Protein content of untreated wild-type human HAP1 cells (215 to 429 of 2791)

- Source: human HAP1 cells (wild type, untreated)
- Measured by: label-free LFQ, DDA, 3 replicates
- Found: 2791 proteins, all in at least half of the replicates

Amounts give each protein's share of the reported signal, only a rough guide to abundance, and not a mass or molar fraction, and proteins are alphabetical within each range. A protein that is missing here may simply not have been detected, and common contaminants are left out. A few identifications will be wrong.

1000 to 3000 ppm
- DDX3X/DDX3Y (ATP-dependent RNA helicase DDX3X)
- EIF2S3/EIF2S3B (Eukaryotic translation initiation factor 2 subunit 3)
- MCM4 (DNA replication licensing factor MCM4)
- MCM7 (DNA replication licensing factor MCM7)
- PDIA4 (Protein disulfide-isomerase A4)
- PTMA (Prothymosin alpha)
- RANBP1 (Ran-specific GTPase-activating protein)
- RPL14 (Large ribosomal subunit protein eL14)
- RPL24 (Large ribosomal subunit protein eL24)
- RPL28 (Large ribosomal subunit protein eL28)
- RPL35A (Large ribosomal subunit protein eL33)
- RPS26/RPS26P11 (Small ribosomal subunit protein eS26)
- SERPINH1 (Serpin H1)
- SSB (Lupus La protein)
- TALDO1 (Transaldolase)
- TARS1 (Threonine--tRNA ligase 1, cytoplasmic)
- YBX1 (Y-box-binding protein 1)

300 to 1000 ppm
- ABCE1 (ATP-binding cassette sub-family E member 1)
- ACAT1 (Acetyl-CoA acetyltransferase, mitochondrial)
- ACAT2 (Acetyl-CoA acetyltransferase, cytosolic)
- ACO2 (Aconitate hydratase, mitochondrial)
- ACOT7 (Cytosolic acyl coenzyme A thioester hydrolase)
- ACTR3 (Actin-related protein 3)
- AHNAK (Neuroblast differentiation-associated protein AHNAK)
- AIFM1 (Apoptosis-inducing factor 1, mitochondrial)
- AK2 (Adenylate kinase 2, mitochondrial)
- AKR1B1 (Aldo-keto reductase family 1 member B1)
- ALYREF (THO complex subunit 4)
- ANP32B (Acidic leucine-rich nuclear phosphoprotein 32 family member B)
- ANXA1 (Annexin A1)
- ANXA5 (Annexin A5)
- ANXA6 (Annexin A6)
- APEX1 (DNA repair nuclease/redox regulator APEX1)
- ARHGDIA (Rho GDP-dissociation inhibitor 1)
- ATP5PO (ATP synthase peripheral stalk subunit OSCP, mitochondrial)
- BANF1 (Barrier-to-autointegration factor)
- CALM1 (Calmodulin)
- CANX (Calnexin)
- CAPRIN1 (Caprin-1)
- CAPZB (F-actin-capping protein subunit beta)
- CBS (Cystathionine beta-synthase)
- CBX3 (Chromobox protein homolog 3)
- CLIC1 (Chloride intracellular channel protein 1)
- COPA (Coatomer subunit alpha)
- COPB2 (Coatomer subunit beta')
- COPG1 (Coatomer subunit gamma-1)
- CSNK2A1/CSNK2A3 (Casein kinase II subunit alpha)
- CYCS (Cytochrome c)
- DARS1 (Aspartate--tRNA ligase, cytoplasmic)
- DDB1 (DNA damage-binding protein 1)
- DDX1 (ATP-dependent RNA helicase DDX1)
- DDX17 (Probable ATP-dependent RNA helicase DDX17)
- DDX21 (Nucleolar RNA helicase 2)
- DDX39B (Spliceosome RNA helicase DDX39B)
- DDX6 (Probable ATP-dependent RNA helicase DDX6)
- DUT (Deoxyuridine 5'-triphosphate nucleotidohydrolase, mitochondrial)
- EEF1B2 (Elongation factor 1-beta)
- EIF2S1 (Eukaryotic translation initiation factor 2 subunit 1)
- EIF3B (Eukaryotic translation initiation factor 3 subunit B)
- EIF3C/EIF3CL (Eukaryotic translation initiation factor 3 subunit C)
- EIF3D (Eukaryotic translation initiation factor 3 subunit D)
- EIF3F (Eukaryotic translation initiation factor 3 subunit F)
- EIF3I (Eukaryotic translation initiation factor 3 subunit I)
- EIF3L (Eukaryotic translation initiation factor 3 subunit L)
- EIF4A3 (Eukaryotic initiation factor 4A-III)
- EIF4B (Eukaryotic translation initiation factor 4B)
- EIF4G1 (Eukaryotic translation initiation factor 4 gamma 1)
- ELAVL1 (ELAV-like protein 1)
- ESD (S-formylglutathione hydrolase)
- ETFA (Electron transfer flavoprotein subunit alpha, mitochondrial)
- ETFB (Electron transfer flavoprotein subunit beta)
- EZR (Ezrin)
- FARSB (Phenylalanine--tRNA ligase beta subunit)
- FBL (rRNA 2'-O-methyltransferase fibrillarin)
- FEN1 (Flap endonuclease 1)
- FH (Fumarate hydratase, mitochondrial)
- G6PD (Glucose-6-phosphate 1-dehydrogenase)
- GARS1 (Glycine--tRNA ligase)
- GCN1 (Stalled ribosome sensor GCN1)
- GLO1 (Lactoylglutathione lyase)
- GMPS (GMP synthase [glutamine-hydrolyzing])
- GOT1 (Aspartate aminotransferase, cytoplasmic)
- GOT2 (Aspartate aminotransferase, mitochondrial)
- H1-2 (Histone H1.2)
- H3-7 (Histone H3-7)
- HINT1 (Adenosine 5'-monophosphoramidase HINT1)
- HMGB3 (High mobility group protein B3)
- HMGCS1 (Hydroxymethylglutaryl-CoA synthase, cytoplasmic)
- HMGN2 (Non-histone chromosomal protein HMG-17)
- HNRNPA0 (Heterogeneous nuclear ribonucleoprotein A0)
- HNRNPH1 (Heterogeneous nuclear ribonucleoprotein H)
- HNRNPR (Heterogeneous nuclear ribonucleoprotein R)
- HPRT1 (Hypoxanthine-guanine phosphoribosyltransferase)
- HSD17B10 (3-hydroxyacyl-CoA dehydrogenase type-2)
- HSPE1 (10 kDa heat shock protein, mitochondrial)
- HUWE1 (E3 ubiquitin-protein ligase HUWE1)
- IARS1 (Isoleucine--tRNA ligase, cytoplasmic)
- IDH1 (Isocitrate dehydrogenase [NADP] cytoplasmic)
- IPO7 (Importin-7)
- IQGAP1 (Ras GTPase-activating-like protein IQGAP1)
- KARS1 (Lysine--tRNA ligase)
- LAP3 (Cytosol aminopeptidase)
- LMNB2 (Lamin-B2)
- MAP1B (Microtubule-associated protein 1B)
- MAP4 (Microtubule-associated protein 4)
- MAPRE1 (Microtubule-associated protein RP/EB family member 1)
- MAT2A (S-adenosylmethionine synthase isoform type-2)
- MCM3 (DNA replication licensing factor MCM3)
- MCM5 (DNA replication licensing factor MCM5)
- MCM6 (DNA replication licensing factor MCM6)
- MIF (Macrophage migration inhibitory factor)
- MYH10 (Myosin-10)
- NAA15 (N-alpha-acetyltransferase 15, NatA auxiliary subunit)
- NPEPPS (Puromycin-sensitive aminopeptidase)
- NPM1 (Nucleophosmin)
- NUDC (Nuclear migration protein nudC)
- OLA1 (Obg-like ATPase 1)
- PABPC1 (Polyadenylate-binding protein 1)
- PDCD6IP (Programmed cell death 6-interacting protein)
- PDIA6 (Protein disulfide-isomerase A6)
- PFKP (ATP-dependent 6-phosphofructokinase, platelet type)
- PNP (Purine nucleoside phosphorylase)
- PPP2R1A (Serine/threonine-protein phosphatase 2A 65 kDa regulatory subunit A alpha isoform)
- PRDX3 (Thioredoxin-dependent peroxide reductase, mitochondrial)
- PRDX4 (Peroxiredoxin-4)
- PRKCSH (Glucosidase 2 subunit beta)
- PRPF19 (Pre-mRNA-processing factor 19)
- PSAT1 (Phosphoserine aminotransferase)
- PSMA1 (Proteasome subunit alpha type-1)
- PSMA2 (Proteasome subunit alpha type-2)
- PSMA5 (Proteasome subunit alpha type-5)
- PSMA6 (Proteasome subunit alpha type-6)
- PSMA7 (Proteasome subunit alpha type-7)
- PSMB1 (Proteasome subunit beta type-1)
- PSMB2 (Proteasome subunit beta type-2)
- PSMB5 (Proteasome subunit beta type-5)
- PSMC2 (26S proteasome regulatory subunit 7)
- PSMD1 (26S proteasome non-ATPase regulatory subunit 1)
- PSMD11 (26S proteasome non-ATPase regulatory subunit 11)
- PSMD2 (26S proteasome non-ATPase regulatory subunit 2)
- PYGL (Glycogen phosphorylase, liver form)
- RANGAP1 (Ran GTPase-activating protein 1)
- RBBP4 (Histone-binding protein RBBP4)
- RBBP7 (Histone-binding protein RBBP7)
- RBM3 (RNA-binding protein 3)
- RBMX (RNA-binding motif protein, X chromosome)
- RNH1 (Ribonuclease inhibitor)
- RPL11 (Large ribosomal subunit protein uL5)
- RPL17 (Large ribosomal subunit protein uL22)
- RPL22 (Large ribosomal subunit protein eL22)
- RPL29 (Large ribosomal subunit protein eL29)
- RPL31 (Large ribosomal subunit protein eL31)
- RPL34 (Large ribosomal subunit protein eL34)
- RPL35 (Large ribosomal subunit protein uL29)
- RPL36 (Large ribosomal subunit protein eL36)
- RPL37 (Large ribosomal subunit protein eL37)
- RPL37A (Large ribosomal subunit protein eL43)
- RPN1 (Dolichyl-diphosphooligosaccharide--protein glycosyltransferase subunit 1)
- RPS20 (Small ribosomal subunit protein uS10)
- RPS21 (Small ribosomal subunit protein eS21)
- RPS24 (Small ribosomal subunit protein eS24)
- RPS27A (Ubiquitin-ribosomal protein eS31 fusion protein)
- RPS28 (Small ribosomal subunit protein eS28)
- RPS29 (Small ribosomal subunit protein uS14)
- RSL1D1 (Ribosomal L1 domain-containing protein 1)
- RTCB (RNA-splicing ligase RtcB homolog)
- RUVBL2 (RuvB-like 2)
- SARS1 (Serine--tRNA ligase, cytoplasmic)
- SEPTIN2 (Septin-2)
- SEPTIN7 (Septin-7)
- SF3B1 (Splicing factor 3B subunit 1)
- SF3B2 (Splicing factor 3B subunit 2)
- SF3B3 (Splicing factor 3B subunit 3)
- SHMT2 (Serine hydroxymethyltransferase, mitochondrial)
- SLC25A3 (Solute carrier family 25 member 3)
- SLC25A5 (ADP/ATP translocase 2)
- SLC3A2 (Amino acid transporter heavy chain SLC3A2)
- SMC2 (Structural maintenance of chromosomes protein 2)
- SNRPB/SNRPN (Small nuclear ribonucleoprotein-associated proteins B and B')
- SNRPD2 (Small nuclear ribonucleoprotein Sm D2)
- SNRPE (Small nuclear ribonucleoprotein E)
- SOD1 (Superoxide dismutase [Cu-Zn])
- SPTAN1 (Spectrin alpha chain, non-erythrocytic 1)
- SRP9 (Signal recognition particle 9 kDa protein)
- SRSF1 (Serine/arginine-rich splicing factor 1)
- SRSF7 (Serine/arginine-rich splicing factor 7)
- SSRP1 (FACT complex subunit SSRP1)
- ST13/ST13P5/ST13P4 (Hsc70-interacting protein)
- STRAP (Serine-threonine kinase receptor-associated protein)
- SUB1 (Activated RNA polymerase II transcriptional coactivator p15)
- TBCA (Tubulin-specific chaperone A)
- TBCD (Tubulin-specific chaperone D)
- TFRC (Transferrin receptor protein 1)
- TNPO1 (Transportin-1)
- TPM3 (Tropomyosin alpha-3 chain)
- TPT1 (Translationally-controlled tumor protein)
- TRAP1 (Heat shock protein 75 kDa, mitochondrial)
- TRMT112 (Multifunctional methyltransferase subunit TRM112-like protein)
- TUBB3 (Tubulin beta-3 chain)
- TUBB4B (Tubulin beta-4B chain)
- TUBB6 (Tubulin beta-6 chain)
- TXN (Thioredoxin)
- U2AF2 (Splicing factor U2AF 65 kDa subunit)
- UBA2 (SUMO-activating enzyme subunit 2)
- UBE2N (Ubiquitin-conjugating enzyme E2 N)
- VARS1 (Valine--tRNA ligase)
- VCL (Vinculin)
- VDAC1 (Non-selective voltage-gated ion channel VDAC1)
- VDAC2 (Non-selective voltage-gated ion channel VDAC2)
- VPS35 (Vacuolar protein sorting-associated protein 35)
- WARS1 (Tryptophan--tRNA ligase, cytoplasmic)
- WDR1 (WD repeat-containing protein 1)
- YARS1 (Tyrosine--tRNA ligase, cytoplasmic)
- YWHAB (14-3-3 protein beta/alpha)
- YWHAH (14-3-3 protein eta)